Title: Slc20a1, Sodium-dependent phosphate transporter 1, Mus musculus

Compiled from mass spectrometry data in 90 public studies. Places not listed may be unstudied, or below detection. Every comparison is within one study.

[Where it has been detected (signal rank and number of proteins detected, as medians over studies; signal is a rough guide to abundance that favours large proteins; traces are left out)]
  BMA3.1A7 cells	no. 2200 of 5500 (1 study)
  N9 microglia	no. 2800 of 6300 (1 study)
  astrocytes	no. 2800 of 6200 (1 study)
  NSC-34 cells	no. 3000 of 6300 (1 study)
  ML-1 cells	no. 3200 of 7000 (1 study)
  colon	no. 2500 of 3900 (1 study)
  cortical astrocytes	no. 3200 of 6500 (1 study)
  striatum	no. 3700 of 8300 (2 studies, 3300 to 4200)
  hippocampus	no. 3500 of 6600 (9 studies, middle half 3200 to 3900)
  hypothalamus	no. 3500 of 6700 (4 studies, 3300 to 4600)
  cerebral cortex	no. 3600 of 7100 (4 studies, 2900 to 4600)
  intestinal epithelial cells	no. 3800 of 7300 (1 study)
  brain	no. 3800 of 7200 (12 studies, middle half 3400 to 4000)
  spinal cord stem cell cultures	no. 4000 of 7700 (1 study)
  cortex	no. 3800 of 6700 (1 study)
  cerebellum	no. 3700 of 6000 (3 studies, 3100 to 3800)
  colon epithelial cells	no. 3800 of 6200 (2 studies, 2800 to 4900)
  Neuro-2a cells	no. 4100 of 7200 (2 studies, 3800 to 4400)
  CD8+ T cells	no. 3900 of 6200 (2 studies, 3800 to 3900)
  embryonic stem cells	no. 4200 of 6600 (4 studies, 2300 to 4600)
  MH22a cells	no. 4200 of 6300 (1 study)
  immortalized bone marrow-derived macrophages	no. 4200 of 6300 (1 study)
  cytotoxic T cells	no. 4100 of 6000 (1 study)
  thalamus	no. 5100 of 8800 (1 study)
  hepatocytes	no. 4700 of 7100 (2 studies, 4200 to 5100)
  IMG microglial cells	no. 5000 of 7800 (2 studies, 4800 to 5100)
  liver	no. 5300 of 8800 (2 studies, 4100 to 6500)
  retina	no. 5100 of 7500 (2 studies, 5000 to 5200)
  embryonic fibroblasts	no. 5300 of 8000 (4 studies, 3600 to 5800)
  kidney	no. 6700 of 11000 (1 study)

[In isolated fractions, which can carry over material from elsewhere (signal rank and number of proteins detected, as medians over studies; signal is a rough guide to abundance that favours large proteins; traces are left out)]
  embryonic stem cells, cell surface	no. 140 of 1000 (1 study)
  M1 myeloid leukemia cells, cell surface	no. 180 of 800 (1 study)
  dermal microvascular endothelial cells, extracellular vesicles	no. 470 of 3300 (1 study)

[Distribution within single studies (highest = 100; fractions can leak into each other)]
  brain 100, liver 32, kidney 29
  dorsal spinal cord 100, dorsal root ganglion 22
  fractions of 4T1 cells: small extracellular vesicles 100, blebbisomes 93, motile vesicles 57, large extracellular vesicles 44, down to 2800 g pellet 41

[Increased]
  methyl beta-cyclodextrin (24 h) vs vehicle, in membrane fraction of bone marrow cells from INR leukemic mice cultured ex vivo: 1.9× (n=3)
  4 weeks vs 1 week of age, in brain of C57BL/6J mice: 2.7× (n=9)
  CD3/CD28 activation for 24 h vs non-stimulated, empty vector, in primary CD4+ T cells from mice transduced with an empty vector: 1.7× (n=4)
  CD3/CD28 activation for 48 h vs non-stimulated, empty vector, in primary CD4+ T cells from mice transduced with an empty vector: 2.5× (n=4)
  CD3/CD28 stimulation for 48 h vs not stimulated, Foxk1 knockout, in CD8+ T cells from wild-type mice: 2.9× (n=4)
  6-AN/Cys@ZIF-8 (24 h) vs untreated, in mouse Hepa1-6 hepatoma cells: 1.7× (n=4)
  Lrrc58 siRNA B vs scramble siRNA, in primary hepatocytes isolated from mouse liver, cultured: 1.4× (n=5)
  CMTR1 conditional knockout (Emx1-Cre) vs wild type, in hippocampus of 10-week-old male mice: 1.3× (n=4)
  LPS (24 h) vs untreated, in wild type cells, in immortalized adult-derived mouse microglial (IMG) cells: 1.9× (n=3)
  LPS (24 h) vs untreated, in Kdm5b knockout cells, in immortalized adult-derived mouse microglial (IMG) cells: 1.8× (n=3)
  IL-4 vs untreated, in cultured primary mouse mast cells: 1.6× (n=4)
  IgE and IL-4 vs untreated, in cultured primary mouse mast cells: 1.8× (n=4)
  IL-4 and IL-33 vs untreated, in cultured primary mouse mast cells: 3.1× (n=4)
  IgE, IL-4 and IL-33 vs untreated, in cultured primary mouse mast cells: 3.1× (n=4)
  IFN-γ and LPS (24 h) vs untreated, in mouse RAW264.7 macrophage cell line: 2.7× (n=3, technical repeats)
  IFN-γ activation vs resting, in phagosomes isolated from RAW264.7 mouse macrophages: 3.1× (n=3)

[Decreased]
  wild-type C. rodentium-attached cells (6 dpi) vs uninfected, in EpCAM+ colonic epithelial cells sorted from distal colon of C57BL/6 mice: 7.7× (n=3)
  CRM12 C. rodentium-attached cells (6 dpi) vs uninfected, in EpCAM+ colonic epithelial cells sorted from distal colon of C57BL/6 mice: 4.9× (n=3)
  cycloheximide vs none, during 4.5 h anti-CD3 restimulation, wild type, in in vitro activated cytotoxic T lymphocytes from mouse, maintained in IL-2: 2.2× (n=4)
  96 h vs 0 h, in mouse embryonic stem cell-derived gastruloids: quantified only in 0 h (n=3)
  120 h vs 0 h, in mouse embryonic stem cell-derived gastruloids: quantified only in 0 h (n=3)
  wild-type Citrobacter rodentium infection vs uninfected, in intestinal epithelial cells isolated from the colon of mice: 4.2× (n=2)
  NPLC0393 vs no NPLC0393, both with CCl4, in liver of male C57BL/6 mice: 1.4× (n=3)
  tirapazamine-resistant subline (kept in 5 µM tirapazamine) vs parental line, in mouse MH22a hepatoma cells: 1.4× (n=3)
  ERK inhibitor (24 h) vs DMSO, in primary myoblasts isolated from mouse gastrocnemius muscle and expanded in culture: quantified only in DMSO control (n=3)
  4 weeks vs 1 week of age, in spleen of C57BL/6J mice: quantified only in 1 week (n=10)

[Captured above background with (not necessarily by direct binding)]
  astrocyte TurboID endfoot pull-down vs tdTomato control pull-down, both PBS-injected, in streptavidin pull-downs of biotinylated proteins from isolated cortical blood vessels of adult mice with astrocyte-specific AAV expression: quantified only in TurboID PBS (n=3)
  FZD4-BioID pull-down vs GFP-BioID pull-down, in streptavidin pull-downs of V5-FZD4-BioID from mouse bEnd.3 brain endothelial cells vs streptavidin pull-downs of GFP-BioID from mouse bEnd.3 brain endothelial cells: 5.2× (n=2)
  PSD95 intrabody-TurboID vs control TurboID, AppNL-G-F mice, 1 month, in biotinylated proteins captured from hippocampal CA1 pyramidal neurons of mice: 2.3× (n=4)
  PSD95 intrabody-TurboID vs control TurboID, wild-type mice, 6 months, in biotinylated proteins captured from hippocampal CA1 pyramidal neurons of mice: 2.5× (n=4)
  TMEM192-3xHA anti-HA LysoIP vs untagged background, cells expressing human APOE4, in anti-HA lysosome immunoprecipitates from mouse Neuro-2a neuroblastoma cells: 7× (n=3)

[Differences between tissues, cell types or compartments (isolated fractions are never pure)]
  MoVes vs small EVs, in extracellular vesicles from mouse 4T1 breast cancer cells: 1.5× lower (n=3)
  isolated brain endothelial cells vs full brain tissue, in Mus musculus: quantified only in Full brain (n=4)
  dorsal spinal cord vs dorsal root ganglia, in Mus musculus: 4.4× higher (n=6)
  kidney vs brain, in Mus musculus: 3.5× lower (n=2)
  liver vs brain, in Mus musculus: 3.1× lower (n=2)
  TIS vs parental cell lysate, in Mus musculus T-cell blasts: 12× higher (n=3)
  exosomes vs parental cell lysate, in Mus musculus T-cell blasts: 21× higher (n=3)

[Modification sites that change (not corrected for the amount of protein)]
  S269 phosphorylation (Q61609): quizartinib (24 h) vs untreated, in mouse Ba/F3 cells expressing FLT3-ITD with the insertion in the juxtamembrane domain: 4.1× lower (n=4)
  S269 phosphorylation (Q61609): 6 h of epiblast-like cell induction vs untreated, in mouse embryonic stem cells (E14TG2a) differentiated towards epiblast-like cells: 6.4× higher (n=4)
  S269 phosphorylation (Q61609): 24 h of epiblast-like cell induction vs untreated, in mouse embryonic stem cells (E14TG2a) differentiated towards epiblast-like cells: 17× higher (n=4)
  S269 phosphorylation (Q61609): AgRP neuron-activating transgene vs control genotype, both with intact Npy, 4 h stimulation, in liver of mice: 2.3× higher (n=6)
  S269 phosphorylation (Q61609): long-acting glucagon analogue vs vehicle, wild type on high-fat diet, in liver of mice: 3.2× higher (n=4)
  S273 phosphorylation (Q61609): JAK2 V617F vs wild-type JAK2, both untreated, in mouse Ba/F3 pro-B cells expressing JAK2: 1.6× higher (n=4)
  S273 phosphorylation (Q61609): quizartinib (1.5 h) vs untreated, in mouse Ba/F3 cells expressing FLT3-ITD with the insertion in the juxtamembrane domain: 2.3× lower (n=4)
  S273 phosphorylation (Q61609): quizartinib (24 h) vs untreated, in mouse Ba/F3 cells expressing FLT3-ITD with the insertion in the juxtamembrane domain: 3.3× lower (n=4)
  S273 phosphorylation (Q61609): quizartinib (24 h) vs untreated, in mouse Ba/F3 cells expressing FLT3-ITD with the insertion in the tyrosine kinase domain: 2.7× lower (n=4)
  S273 phosphorylation (Q61609): 6 h of epiblast-like cell induction vs untreated, in mouse embryonic stem cells (E14TG2a) differentiated towards epiblast-like cells: 2.4× higher (n=4)
  S273 phosphorylation (Q61609): 24 h of epiblast-like cell induction vs untreated, in mouse embryonic stem cells (E14TG2a) differentiated towards epiblast-like cells: 6.2× higher (n=4)
  S273 phosphorylation (Q61609): 32 °C vs 37 °C, both in 350 mOsm/l medium, in quiescent primary lung fibroblasts from mice, grown to confluence in culture: 1.4× higher (n=2)